## Oryza sativa Os09g0514600, Os09g0514600 protein

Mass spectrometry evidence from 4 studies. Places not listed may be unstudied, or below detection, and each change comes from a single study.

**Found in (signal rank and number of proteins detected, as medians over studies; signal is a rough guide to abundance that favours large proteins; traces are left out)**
leaf: #1400 of 7800 (3 studies, 800 to 4700)
cultured cells: #1100 of 1900 (1 study)
seed: #2000 of 6000 (1 study)